**puf60b, Poly(U)-binding-splicing factor PUF60-B, Danio rerio [Q6IQE0]**

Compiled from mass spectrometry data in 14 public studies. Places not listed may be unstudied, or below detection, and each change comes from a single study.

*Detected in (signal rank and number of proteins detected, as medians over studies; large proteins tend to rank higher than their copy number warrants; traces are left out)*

• retina | no. 200 of 1300 (1 study)
• larval trunk | no. 510 of 5700 (1 study)
• larva | no. 800 of 3700 (2 studies, 760 to 840)
• sperm | no. 960 of 4700 (1 study)
• brain | no. 400 of 800 (1 study)
• embryo | no. 950 of 3800 (3 studies, 680 to 1300)
• liver | no. 1100 of 5200 (1 study)
• PAC2 cells | no. 1300 of 6400 (1 study)
• endothelial cells | no. 750 of 2000 (1 study)
• atrium | no. 1600 of 5300 (1 study)
• eye | no. 1300 of 2700 (1 study)
• ventricle | no. 1800 of 5000 (1 study)